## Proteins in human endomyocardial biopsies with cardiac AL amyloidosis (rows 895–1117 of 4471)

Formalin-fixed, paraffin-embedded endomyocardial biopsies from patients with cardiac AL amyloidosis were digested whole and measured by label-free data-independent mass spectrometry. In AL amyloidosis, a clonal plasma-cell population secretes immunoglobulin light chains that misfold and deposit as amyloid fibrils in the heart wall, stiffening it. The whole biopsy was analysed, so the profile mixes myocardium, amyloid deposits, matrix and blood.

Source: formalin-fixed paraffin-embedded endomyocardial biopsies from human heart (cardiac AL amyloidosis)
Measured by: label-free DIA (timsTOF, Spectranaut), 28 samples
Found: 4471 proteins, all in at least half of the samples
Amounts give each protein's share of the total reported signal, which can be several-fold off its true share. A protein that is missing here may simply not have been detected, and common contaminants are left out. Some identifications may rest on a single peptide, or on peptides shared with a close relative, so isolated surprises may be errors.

895. Nascent polypeptide-associated complex subunit alpha, muscle-specific form (NACA) | 0.013%
896. Coagulation factor X (F10) | 0.013%, detected in 23 of 28
897. Small ribosomal subunit protein uS15 (RPS13) | 0.013%
898. Carbohydrate sulfotransferase 14 (CHST14) | 0.013%, detected in 26 of 28
899. Isobutyryl-CoA dehydrogenase, mitochondrial (ACAD8) | 0.013%
900. Calpain-1 catalytic subunit (CAPN1) | 0.013%
901. MICOS complex subunit MIC10 (MICOS10) | 0.013%, detected in 25 of 28
902. Mitochondrial-processing peptidase subunit alpha (PMPCA) | 0.013%
903. Integrin alpha-7 (ITGA7) | 0.013%
904. Immunoglobulin kappa variable 2D-29 (IGKV2D-29/IGKV2-29) | 0.013%
905. Proteasome subunit alpha type-6 (PSMA6) | 0.013%
906. Flotillin-1 (FLOT1) | 0.013%
907. Hsp90 co-chaperone Cdc37 (CDC37) | 0.013%
908. LIM and SH3 domain protein 1 (LASP1) | 0.013%
909. Ras-related protein Rab-11B (RAB11B) | 0.013%, detected in 25 of 28
910. SRA stem-loop-interacting RNA-binding protein, mitochondrial (SLIRP) | 0.013%
911. Serine protease HTRA3 (HTRA3) | 0.013%, detected in 25 of 28
912. HLA class I histocompatibility antigen, C alpha chain (HLA-C) | 0.013%, detected in 27 of 28
913. Caveolin-2 (CAV2) | 0.013%
914. von Willebrand factor A domain-containing protein 1 (VWA1) | 0.013%
915. Plastin-2 (LCP1) | 0.013%
916. Caveolae-associated protein 4 (CAVIN4) | 0.013%, detected in 27 of 28
917. Small ribosomal subunit protein eS8 (RPS8) | 0.013%
918. Emerin (EMD) | 0.013%
919. Trimethyllysine dioxygenase, mitochondrial (TMLHE) | 0.013%
920. Acyl-coenzyme A thioesterase 13 (ACOT13) | 0.013%
921. Proteasome subunit beta type-4 (PSMB4) | 0.013%
922. Ras-related protein R-Ras (RRAS) | 0.013%
923. NADH dehydrogenase [ubiquinone] 1 subunit C2 (NDUFC2) | 0.013%
924. Cysteine desulfurase (NFS1) | 0.013%
925. CD81 antigen (CD81) | 0.013%, detected in 27 of 28
926. Ubiquitin-like protein NEDD8 (NEDD8) | 0.013%, detected in 27 of 28
927. Propionyl-CoA carboxylase alpha chain, mitochondrial (PCCA) | 0.013%
928. DnaJ homolog subfamily A member 3, mitochondrial (DNAJA3) | 0.013%
929. Fibromodulin (FMOD) | 0.013%, detected in 25 of 28
930. Bcl-2-like protein 13 (BCL2L13) | 0.012%
931. Probable thioesterase PNKD (PNKD) | 0.012%, detected in 22 of 28
932. Malonyl-CoA decarboxylase, mitochondrial (MLYCD) | 0.012%
933. N-alpha-acetyltransferase 15, NatA auxiliary subunit (NAA15) | 0.012%, detected in 27 of 28
934. Gasdermin-A (GSDMA) | 0.012%, detected in 14 of 28
935. Ubiquitin carboxyl-terminal hydrolase 14 (USP14) | 0.012%
936. Fatty acid-binding protein, adipocyte (FABP4) | 0.012%
937. Protein unc-45 homolog B (UNC45B) | 0.012%
938. Methionine aminopeptidase 2 (METAP2) | 0.012%
939. Alpha-2-antiplasmin (SERPINF2) | 0.012%
940. Dynein light chain roadblock-type 1 (DYNLRB1) | 0.012%
941. BTB/POZ domain-containing protein KCTD12 (KCTD12) | 0.012%
942. Lipoma-preferred partner (LPP) | 0.012%
943. Inter-alpha-trypsin inhibitor heavy chain H5 (ITIH5) | 0.012%
944. Large ribosomal subunit protein uL6 (RPL9) | 0.012%
945. Ryanodine receptor 2 (RYR2) | 0.012%
946. Tubulin alpha chain-like 3 (TUBAL3) | 0.012%, detected in 24 of 28
947. Pleiotrophin (PTN) | 0.012%, detected in 24 of 28
948. Heterogeneous nuclear ribonucleoprotein H3 (HNRNPH3) | 0.012%, detected in 27 of 28
949. Platelet-activating factor acetylhydrolase IB subunit beta (PAFAH1B1) | 0.012%
950. Protein Niban 1 (NIBAN1) | 0.012%
951. DnaJ homolog subfamily B member 11 (DNAJB11) | 0.012%, detected in 27 of 28
952. Calpastatin (CAST) | 0.012%
953. Rho GDP-dissociation inhibitor 1 (ARHGDIA) | 0.012%
954. Septin-7 (SEPTIN7) | 0.012%
955. Aspartate--tRNA ligase, mitochondrial (DARS2) | 0.012%
956. Palladin (PALLD) | 0.012%
957. GrpE protein homolog 1, mitochondrial (GRPEL1) | 0.012%
958. Probable ATP-dependent RNA helicase DDX6 (DDX6) | 0.012%
959. Sideroflexin-3 (SFXN3) | 0.012%
960. Alpha-soluble NSF attachment protein (NAPA) | 0.012%
961. Septin-2 (SEPTIN2) | 0.012%
962. Sodium/potassium-transporting ATPase subunit alpha-2 (ATP1A2) | 0.012%
963. Prothrombin (F2) | 0.012%
964. Eukaryotic translation initiation factor 5A-1 (EIF5A) | 0.012%
965. Huntingtin-interacting protein K (HYPK) | 0.012%, detected in 26 of 28
966. Methylmalonyl-CoA mutase, mitochondrial (MMUT) | 0.012%
967. F-actin-capping protein subunit alpha-2 (CAPZA2) | 0.012%
968. Bleomycin hydrolase (BLMH) | 0.012%, detected in 26 of 28
969. Peptidyl-prolyl cis-trans isomerase FKBP1A (FKBP1A) | 0.012%
970. Transcription factor A, mitochondrial (TFAM) | 0.012%
971. Mitochondrial adenyl nucleotide antiporter SLC25A24 (SLC25A24) | 0.012%
972. Superoxide dismutase [Cu-Zn] (SOD1) | 0.012%
973. Complement component C8 beta chain (C8B) | 0.012%
974. POTE ankyrin domain family member F (POTEF) | 0.012%, detected in 27 of 28
975. Beta-1,3-N-acetylglucosaminyltransferase lunatic fringe (LFNG) | 0.012%, detected in 24 of 28
976. Major vault protein (MVP) | 0.012%
977. Tubulin beta-2A chain (TUBB2A) | 0.012%
978. Hyaluronan and proteoglycan link protein 1 (HAPLN1) | 0.012%, detected in 27 of 28
979. Biliverdin reductase A (BLVRA) | 0.012%, detected in 27 of 28
980. Katanin-interacting protein (KATNIP) | 0.012%, detected in 24 of 28
981. NEDD8-conjugating enzyme Ubc12 (UBE2M) | 0.012%
982. Haloacid dehalogenase-like hydrolase domain-containing protein 2 (HDHD2) | 0.012%, detected in 26 of 28
983. Cathepsin Z (CTSZ) | 0.012%, detected in 25 of 28
984. EMILIN-3 (EMILIN3) | 0.012%, detected in 26 of 28
985. Proteasome subunit alpha type-3 (PSMA3) | 0.012%
986. ATPase family AAA domain-containing protein 3A (ATAD3A) | 0.012%
987. Aspartyl aminopeptidase (DNPEP) | 0.012%
988. N-acetyl-D-glucosamine kinase (NAGK) | 0.012%
989. L-2-hydroxyglutarate dehydrogenase, mitochondrial (L2HGDH) | 0.012%
990. Adenylyl cyclase-associated protein 2 (CAP2) | 0.012%
991. Sepiapterin reductase (SPR) | 0.012%
992. Calcineurin B homologous protein 1 (CHP1) | 0.012%
993. Protein phosphatase 1 regulatory subunit 12C (PPP1R12C) | 0.011%
994. Heterogeneous nuclear ribonucleoprotein A3 (HNRNPA3) | 0.011%
995. Ras-related protein Rab-18 (RAB18) | 0.011%
996. Ceruloplasmin (CP) | 0.011%
997. Complement C1q subcomponent subunit A (C1QA) | 0.011%, detected in 27 of 28
998. Large ribosomal subunit protein eL29 (RPL29) | 0.011%, detected in 27 of 28
999. Carboxymethylenebutenolidase homolog (CMBL) | 0.011%
1000. Staphylococcal nuclease domain-containing protein 1 (SND1) | 0.011%
1001. Protein HID1 (HID1) | 0.011%, detected in 20 of 28
1002. Prostaglandin E synthase 2 (PTGES2) | 0.011%
1003. Y-box-binding protein 3 (YBX3) | 0.011%
1004. Syntaxin-7 (STX7) | 0.011%, detected in 27 of 28
1005. Lysosome-associated membrane glycoprotein 2 (LAMP2) | 0.011%
1006. Tripartite motif-containing protein 55 (TRIM55) | 0.011%, detected in 27 of 28
1007. Bifunctional purine biosynthesis protein ATIC (ATIC) | 0.011%
1008. ADP-ribosylation factor 4 (ARF4) | 0.011%
1009. Extracellular matrix protein 1 (ECM1) | 0.011%, detected in 27 of 28
1010. Acylphosphatase-2 (ACYP2) | 0.011%
1011. Ras-related protein Rab-2A (RAB2A) | 0.011%
1012. RuvB-like 2 (RUVBL2) | 0.011%
1013. Angiogenin (ANG) | 0.011%, detected in 26 of 28
1014. Large ribosomal subunit protein eL30 (RPL30) | 0.011%, detected in 26 of 28
1015. Prostaglandin reductase 3 (PTGR3) | 0.011%, detected in 27 of 28
1016. Proteasome inhibitor PI31 subunit (PSMF1) | 0.011%, detected in 27 of 28
1017. Prenylcysteine oxidase 1 (PCYOX1) | 0.011%
1018. Glucosidase 2 subunit beta (PRKCSH) | 0.011%
1019. Secreted phosphoprotein 24 (SPP2) | 0.011%
1020. Ras-related protein Rab-11A (RAB11A) | 0.011%
1021. Serine protease HTRA2, mitochondrial (HTRA2) | 0.011%
1022. COP9 signalosome complex subunit 9 (COPS9) | 0.011%, detected in 17 of 28
1023. Apolipoprotein C-III (APOC3) | 0.011%, detected in 27 of 28
1024. Ubiquitin recognition factor in ER-associated degradation protein 1 (UFD1) | 0.011%
1025. Kelch-like protein 41 (KLHL41) | 0.011%
1026. Cathepsin B (CTSB) | 0.011%
1027. Semaphorin-3C (SEMA3C) | 0.011%
1028. NAD-dependent protein deacetylase sirtuin-3, mitochondrial (SIRT3) | 0.011%
1029. Transmembrane protein 43 (TMEM43) | 0.011%
1030. Ribosome maturation protein SBDS (SBDS) | 0.011%
1031. Adiponectin (ADIPOQ) | 0.011%, detected in 27 of 28
1032. Secreted frizzled-related protein 1 (SFRP1) | 0.011%, detected in 26 of 28
1033. Succinate dehydrogenase [ubiquinone] cytochrome b small subunit, mitochondrial (SDHD) | 0.011%, detected in 27 of 28
1034. DNA repair nuclease/redox regulator APEX1 (APEX1) | 0.011%
1035. Mitochondrial import inner membrane translocase subunit Tim8 A (TIMM8A) | 0.011%
1036. 26S proteasome regulatory subunit 7 (PSMC2) | 0.011%
1037. Acyl-coenzyme A diphosphatase FITM2 (FITM2) | 0.011%, detected in 27 of 28
1038. HLA class II histocompatibility antigen, DR alpha chain (HLA-DRA) | 0.011%, detected in 27 of 28
1039. Platelet-activating factor acetylhydrolase IB subunit alpha2 (PAFAH1B2) | 0.011%
1040. DNA damage-binding protein 1 (DDB1) | 0.011%
1041. Tetraspanin-9 (TSPAN9) | 0.011%, detected in 24 of 28
1042. C4b-binding protein alpha chain (C4BPA) | 0.011%
1043. Cytokine receptor-like factor 1 (CRLF1) | 0.011%, detected in 26 of 28
1044. Ubiquinone biosynthesis protein COQ9, mitochondrial (COQ9) | 0.011%
1045. Actin-related protein 2/3 complex subunit 3 (ARPC3) | 0.011%
1046. Ras-related protein Rab-6A (RAB6A) | 0.011%
1047. U6 snRNA-associated Sm-like protein LSm2 (LSM2) | 0.011%, detected in 23 of 28
1048. Mitochondrial import inner membrane translocase subunit Tim21 (TIMM21) | 0.011%, detected in 26 of 28
1049. Dynactin subunit 2 (DCTN2) | 0.011%
1050. Protein S100-A13 (S100A13) | 0.011%, detected in 27 of 28
1051. Proteolipid protein 2 (PLP2) | 0.011%, detected in 23 of 28
1052. Activated RNA polymerase II transcriptional coactivator p15 (SUB1) | 0.011%, detected in 26 of 28
1053. POTE ankyrin domain family member J (POTEJ) | 0.011%, detected in 21 of 28
1054. Proteasome subunit beta type-1 (PSMB1) | 0.011%
1055. Coatomer subunit beta' (COPB2) | 0.011%
1056. DnaJ homolog subfamily C member 11 (DNAJC11) | 0.011%
1057. RNA-binding protein FUS (FUS) | 0.011%
1058. Immunoglobulin heavy variable 1-69 (IGHV1-69) | 0.011%, detected in 23 of 28
1059. Complement C1q subcomponent subunit B (C1QB) | 0.011%, detected in 27 of 28
1060. Regulator of microtubule dynamics protein 1 (RMDN1) | 0.011%
1061. LIM and senescent cell antigen-like-containing domain protein 1 (LIMS1) | 0.011%
1062. Hsc70-interacting protein (ST13) | 0.011%
1063. Plasma membrane calcium-transporting ATPase 4 (ATP2B4) | 0.011%
1064. Aldo-keto reductase family 1 member C1 (AKR1C1) | 0.011%
1065. 4-aminobutyrate aminotransferase, mitochondrial (ABAT) | 0.011%
1066. Transmembrane emp24 domain-containing protein 10 (TMED10) | 0.011%
1067. Insulin-like growth factor-binding protein 5 (IGFBP5) | 0.011%, detected in 27 of 28
1068. Coagulation factor XI (F11) | 0.011%, detected in 27 of 28
1069. Peptidyl-prolyl cis-trans isomerase FKBP3 (FKBP3) | 0.011%
1070. Diablo IAP-binding mitochondrial protein (DIABLO) | 0.011%
1071. 26S proteasome regulatory subunit 4 (PSMC1) | 0.011%
1072. UMP-CMP kinase (CMPK1) | 0.011%
1073. Glutathione S-transferase kappa 1 (GSTK1) | 0.011%
1074. Collagen alpha-1(XXI) chain (COL21A1) | 0.011%, detected in 26 of 28
1075. High mobility group protein B1 (HMGB1) | 0.011%, detected in 27 of 28
1076. 28 kDa heat- and acid-stable phosphoprotein (PDAP1) | 0.011%, detected in 25 of 28
1077. Eukaryotic translation initiation factor 3 subunit A (EIF3A) | 0.011%
1078. sn-1-specific diacylglycerol lipase ABHD11 (ABHD11) | 0.011%
1079. Plasminogen receptor (KT) (PLGRKT) | 0.01%, detected in 27 of 28
1080. Pterin-4-alpha-carbinolamine dehydratase (PCBD1) | 0.01%
1081. Small ribosomal subunit protein uS10 (RPS20) | 0.01%
1082. Thrombospondin-1 (THBS1) | 0.01%
1083. Myosin-14 (MYH14) | 0.01%
1084. EGF-containing fibulin-like extracellular matrix protein 2 (EFEMP2) | 0.01%, detected in 27 of 28
1085. (3R)-3-hydroxyacyl-CoA dehydrogenase (HSD17B8) | 0.01%, detected in 27 of 28
1086. Ferritin heavy chain (FTH1) | 0.01%
1087. Extracellular superoxide dismutase [Cu-Zn] (SOD3) | 0.01%
1088. Multimerin-2 (MMRN2) | 0.01%
1089. Cytochrome c oxidase subunit 7C, mitochondrial (COX7C) | 0.01%, detected in 25 of 28
1090. SPARC-related modular calcium-binding protein 2 (SMOC2) | 0.01%, detected in 25 of 28
1091. Ankyrin-3 (ANK3) | 0.01%
1092. Zyxin (ZYX) | 0.01%
1093. Small ribosomal subunit protein uS7m (MRPS7) | 0.01%
1094. cAMP-dependent protein kinase type I-beta regulatory subunit (PRKAR1B) | 0.01%, detected in 22 of 28
1095. Transmembrane glycoprotein NMB (GPNMB) | 0.01%, detected in 26 of 28
1096. Catenin alpha-3 (CTNNA3) | 0.01%
1097. RNA-splicing ligase RtcB homolog (RTCB) | 0.01%
1098. UPF0598 protein C8orf82 (C8orf82) | 0.01%, detected in 27 of 28
1099. Coatomer subunit alpha (COPA) | 0.01%
1100. Y-box-binding protein 1 (YBX1) | 0.01%
1101. Myopalladin (MYPN) | 0.01%
1102. Syntenin-1 (SDCBP) | 0.01%
1103. Polypyrimidine tract-binding protein 1 (PTBP1) | 0.01%
1104. Actin, cytoplasmic 2 (ACTG1) | 0.01%, detected in 27 of 28
1105. Alpha-1,3-mannosyl-glycoprotein 2-beta-N-acetylglucosaminyltransferase (MGAT1) | 0.01%, detected in 27 of 28
1106. Catechol O-methyltransferase (COMT) | 0.01%
1107. Sphingomyelin phosphodiesterase 3 (SMPD3) | 0.01%, detected in 19 of 28
1108. Kallistatin (SERPINA4) | 0.01%
1109. Ubiquitin thioesterase OTUB1 (OTUB1) | 0.01%, detected in 27 of 28
1110. Large ribosomal subunit protein eL20 (RPL18A) | 0.01%
1111. Serine/threonine-protein phosphatase 2A 55 kDa regulatory subunit B alpha isoform (PPP2R2A) | 0.01%
1112. Antileukoproteinase (SLPI) | 0.01%, detected in 27 of 28
1113. Annexin A4 (ANXA4) | 0.01%
1114. Collagen alpha-1(VIII) chain (COL8A1) | 0.01%
1115. Calcium/calmodulin-dependent protein kinase type II subunit gamma (CAMK2G) | 0.01%, detected in 26 of 28
1116. Aldehyde dehydrogenase family 3 member A2 (ALDH3A2) | 0.01%
1117. 26S proteasome non-ATPase regulatory subunit 11 (PSMD11) | 0.01%